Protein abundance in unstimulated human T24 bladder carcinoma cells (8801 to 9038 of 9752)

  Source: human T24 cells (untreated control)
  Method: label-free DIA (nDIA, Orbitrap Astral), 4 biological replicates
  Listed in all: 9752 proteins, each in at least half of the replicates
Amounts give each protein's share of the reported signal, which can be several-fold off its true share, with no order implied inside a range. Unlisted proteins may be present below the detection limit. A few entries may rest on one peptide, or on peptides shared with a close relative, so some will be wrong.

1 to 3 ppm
Gene,Name
ABCA6,ATP-binding cassette sub-family A member 6
ABITRAM,Protein Abitram
AIF1L,Allograft inflammatory factor 1-like
ANAPC13,Anaphase-promoting complex subunit 13
ANKRD46,Ankyrin repeat domain-containing protein 46
ANKS6,Ankyrin repeat and SAM domain-containing protein 6
ARAP2,"Arf-GAP with Rho-GAP domain, ANK repeat and PH domain-containing protein 2"
ARID3A,AT-rich interactive domain-containing protein 3A
ARL4D,ADP-ribosylation factor-like protein 4D
ARL5A,ADP-ribosylation factor-like protein 5A
ARSD,Arylsulfatase D
ARSJ,Arylsulfatase J
ATPSCKMT,ATP synthase subunit C lysine N-methyltransferase
AXIN1,Axin-1
B3GNTL1,Queuosine-tRNA galactosyltransferase
BAHD1,Bromo adjacent homology domain-containing 1 protein
BDKRB2,B2 bradykinin receptor
BDP1,Transcription factor TFIIIB component B'' homolog
C1orf43,Protein C1orf43
C2orf42,Uncharacterized protein C2orf42
CA13,Carbonic anhydrase 13
CALHM2,Calcium homeostasis modulator protein 2
CAMKK1,Calcium/calmodulin-dependent protein kinase kinase 1
CARD6,Caspase recruitment domain-containing protein 6
CARD8,Caspase recruitment domain-containing protein 8
CBY1,Protein chibby homolog 1
CD200,OX-2 membrane glycoprotein
CEP15,Centrosomal protein 15
CEP63,Centrosomal protein of 63 kDa
CEP68,Centrosomal protein of 68 kDa
CEP95,Centrosomal protein of 95 kDa
CHD5,Chromodomain-helicase-DNA-binding protein 5
CHST3,Carbohydrate sulfotransferase 3
CIB1,Calcium and integrin-binding protein 1
CILK1,Serine/threonine-protein kinase ICK
CISD3,"CDGSH iron-sulfur domain-containing protein 3, mitochondrial"
CLYBL,"Citramalyl-CoA lyase, mitochondrial"
CRAMP1,Protein cramped-like
CSNK1G2,Casein kinase I isoform gamma-2
DAZ2/DAZ4/DAZ1/…,Deleted in azoospermia protein 2
DBF4,Protein DBF4 homolog A
DCLK2,Serine/threonine-protein kinase DCLK2
DEF8,Differentially expressed in FDCP 8 homolog
DEPDC1,DEP domain-containing protein 1A
DEPDC1B,DEP domain-containing protein 1B
DISC1,Disrupted in schizophrenia 1 protein
DNAL4,Dynein axonemal light chain 4
DNMT3B,DNA (cytosine-5)-methyltransferase 3B
DPH3,Diphthamide biosynthesis protein 3
DSE,Dermatan-sulfate epimerase
DUSP6,Dual specificity protein phosphatase 6
EDARADD,Ectodysplasin-A receptor-associated adapter protein
EEIG1,Early estrogen-induced gene 1 protein
EFHC1,EF-hand domain-containing protein 1
EPHX4,Epoxide hydrolase 4
EPSTI1,Epithelial-stromal interaction protein 1
ERAP2,Endoplasmic reticulum aminopeptidase 2
EVC2,Limbin
EVI2B,Protein EVI2B
FAAP20,Fanconi anemia core complex-associated protein 20
FAM193B,Protein FAM193B
FAM20C,Extracellular serine/threonine protein kinase FAM20C
FAT4,Protocadherin Fat 4
FEZ1,Fasciculation and elongation protein zeta-1
FGGY,FGGY carbohydrate kinase domain-containing protein
FNIP1,Folliculin-interacting protein 1
FOXO1,Forkhead box protein O1
FOXO3,Forkhead box protein O3
FUNDC1,FUN14 domain-containing protein 1
GAREM1,GRB2-associated and regulator of MAPK protein 1
GNPTAB,N-acetylglucosamine-1-phosphotransferase subunits alpha/beta
GUCD1,Protein GUCD1
H2BC18/H2BC9,Histone H2B type 2-F
HAAO,"3-hydroxyanthranilate 3,4-dioxygenase"
HCAR1,Hydroxycarboxylic acid receptor 1
HID1,Protein HID1
HMBOX1,Homeobox-containing protein 1
HMGCR,3-hydroxy-3-methylglutaryl-coenzyme A reductase
HNF1B,Hepatocyte nuclear factor 1-beta
HYKK,Hydroxylysine kinase
IDUA,Alpha-L-iduronidase
IFFO2,Intermediate filament family orphan 2
IPP,Actin-binding protein IPP
IRF1,Interferon regulatory factor 1
KATNBL1,KATNB1-like protein 1
KCNIP3,Calsenilin
KCTD17,BTB/POZ domain-containing protein KCTD17
KHK,Ketohexokinase
KICS2,KICSTOR subunit 2
KLF4,Krueppel-like factor 4
KLHDC10,Kelch domain-containing protein 10
KLHDC3,Kelch domain-containing protein 3
KLHDC8B,Kelch domain-containing protein 8B
LNX2,Ligand of Numb protein X 2
LRRC75A,Leucine-rich repeat-containing protein 75A
LSM10,U7 snRNA-associated Sm-like protein LSm10
LTO1,Protein LTO1 homolog
LY6K,Lymphocyte antigen 6K
MAP7,Ensconsin
MAST3,Microtubule-associated serine/threonine-protein kinase 3
MBOAT1,Membrane-bound glycerophospholipid O-acyltransferase 1
MCM9,DNA helicase MCM9
MCOLN1,Mucolipin-1
MDM1,Nuclear protein MDM1
METTL22,Methyltransferase-like protein 22
METTL25,Probable methyltransferase-like protein 25
METTL4,N(6)-adenine-specific methyltransferase METTL4
MFSD14A,Hippocampus abundant transcript 1 protein
MFSD14B,Hippocampus abundant transcript-like protein 1
MICA,MHC class I polypeptide-related sequence A
MICB,MHC class I polypeptide-related sequence B
MID2,Probable E3 ubiquitin-protein ligase MID2
MINDY2,Ubiquitin carboxyl-terminal hydrolase MINDY-2
MLLT10,Protein AF-10
MMACHC,Cyanocobalamin reductase / alkylcobalamin dealkylase
MORC4,MORC family CW-type zinc finger protein 4
MTARC1,Mitochondrial amidoxime-reducing component 1
MTF1,Metal regulatory transcription factor 1
MYH6,Myosin-6
NAPB,Beta-soluble NSF attachment protein
NAV2,Neuron navigator 2
NEIL3,Endonuclease 8-like 3
NINJ1,Ninjurin-1
NPRL2,GATOR1 complex protein NPRL2
NR2F1,COUP transcription factor 1
NUDT18,8-oxo-dGDP phosphatase NUDT18
PARD3B,Partitioning defective 3 homolog B
PCDHGB5,Protocadherin gamma-B5
PDE5A,"cGMP-specific 3',5'-cyclic phosphodiesterase"
PDE7A,"High affinity 3',5'-cyclic-AMP phosphodiesterase 7A"
PEX26,Peroxisome assembly protein 26
PEX6,Peroxisomal ATPase PEX6
PHETA1,Sesquipedalian-1
PHF13,PHD finger protein 13
PHLPP1,PH domain leucine-rich repeat-containing protein phosphatase 1
PIK3IP1,Phosphoinositide-3-kinase-interacting protein 1
PKNOX1,Homeobox protein PKNOX1
PLIN4,Perilipin-4
PMAIP1,Phorbol-12-myristate-13-acetate-induced protein 1
PMEPA1,Protein TMEPAI
POLH,DNA polymerase eta
POLM,DNA-directed DNA/RNA polymerase mu
POSTN,Periostin
PPFIA4,Liprin-alpha-4
PRR16,Protein Largen
PTOV1,Prostate tumor-overexpressed gene 1 protein
PTPN18,Tyrosine-protein phosphatase non-receptor type 18
PTPRU,Receptor-type tyrosine-protein phosphatase U
RAB15,Ras-related protein Rab-15
RAB3A,Ras-related protein Rab-3A
RABL2B,Rab-like protein 2B
RAD54L,DNA repair and recombination protein RAD54-like
RAP1GAP2,Rap1 GTPase-activating protein 2
REX1BD,Required for excision 1-B domain-containing protein
RGL1,Ral guanine nucleotide dissociation stimulator-like 1
RIMS1,Regulating synaptic membrane exocytosis protein 1
RPGR,X-linked retinitis pigmentosa GTPase regulator
RTKN2,Rhotekin-2
RUBCN,Run domain Beclin-1-interacting and cysteine-rich domain-containing protein
RUSC2,AP-4 complex accessory subunit RUSC2
S100PBP,S100P-binding protein
SCARA3,Scavenger receptor class A member 3
SDCBP2,Syntenin-2
SDCCAG8,Serologically defined colon cancer antigen 8
SEMA4D,Semaphorin-4D
SEPTIN5,Septin-5
SERAC1,Protein SERAC1
SFR1,Swi5-dependent recombination DNA repair protein 1 homolog
SGCE,Epsilon-sarcoglycan
SH3RF2,E3 ubiquitin-protein ligase SH3RF2
SH3RF3,E3 ubiquitin-protein ligase SH3RF3
SHQ1,Protein SHQ1 homolog
SIM2,Single-minded homolog 2
SIMC1,SUMO-interacting motif-containing protein 1
SLC16A13,Monocarboxylate transporter 13
SLC25A14,Brain mitochondrial carrier protein 1
SLC25A26,Mitochondrial S-adenosylmethionine carrier protein
SLC25A28,Mitoferrin-2
SLC25A38,Mitochondrial glycine transporter
SLC36A1,Proton-coupled amino acid transporter 1
SLX4IP,Protein SLX4IP
SPATA2L,Spermatogenesis-associated protein 2-like protein
SPIN4,Spindlin-4
SPPL3,Signal peptide peptidase-like 3
SPTB,"Spectrin beta chain, erythrocytic"
SS18L1,Calcium-responsive transactivator
TCF4,Transcription factor 4
TEPSIN,AP-4 complex accessory subunit Tepsin
TGFBR3,Transforming growth factor beta receptor type 3
THAP3,THAP domain-containing protein 3
TLCD1,TLC domain-containing protein 1
TMCC1,Transmembrane and coiled-coil domains protein 1
TMEM129,E3 ubiquitin-protein ligase TM129
TMEM138,Transmembrane protein 138
TMEM147,BOS complex subunit TMEM147
TMEM18,Transmembrane protein 18
TMEM242,Transmembrane protein 242
TMEM53,Transmembrane protein 53
TMEM94,Transmembrane protein 94
TNFRSF21,Tumor necrosis factor receptor superfamily member 21
TOB2,Protein Tob2
TPGS1,Tubulin polyglutamylase complex subunit 1
TRAPPC14,Trafficking protein particle complex subunit 14
TRAPPC6A,Trafficking protein particle complex subunit 6A
TRIM34,E3 ubiquitin-protein ligase TRIM34
TSTD2,Thiosulfate sulfurtransferase/rhodanese-like domain-containing protein 2
UBL3,Ubiquitin-like protein 3
USP30,Ubiquitin carboxyl-terminal hydrolase 30
USP53,Ubiquitin carboxyl-terminal hydrolase 53
WDR83,WD repeat domain-containing protein 83
XDH,Xanthine dehydrogenase/oxidase
ZBED4,Zinc finger BED domain-containing protein 4
ZBTB14,Zinc finger and BTB domain-containing protein 14
ZBTB24,Zinc finger and BTB domain-containing protein 24
ZBTB3,Zinc finger and BTB domain-containing protein 3
ZC4H2,Zinc finger C4H2 domain-containing protein
ZCCHC7,Zinc finger CCHC domain-containing protein 7
ZFP37,Zinc finger protein 37 homolog
ZFP62,Zinc finger protein 62 homolog
ZMYM6,Zinc finger MYM-type protein 6
ZNF121,Zinc finger protein 121
ZNF160,Zinc finger protein 160
ZNF184,Zinc finger protein 184
ZNF250,Zinc finger protein 250
ZNF260,Zinc finger protein 260
ZNF264,Zinc finger protein 264
ZNF320,Zinc finger protein 320
ZNF331,Zinc finger protein 331
ZNF430,Zinc finger protein 430
ZNF639,Zinc finger protein 639
ZNF655,Zinc finger protein 655
ZNF747,Zinc finger protein 747
ZNF761,Zinc finger protein 761
ZNF773,Zinc finger protein 773
ZNF777,Zinc finger protein 777
ZNHIT1,Zinc finger HIT domain-containing protein 1
ZRSR2,U2 small nuclear ribonucleoprotein auxiliary factor 35 kDa subunit-related protein 2
ZSCAN21,Zinc finger and SCAN domain-containing protein 21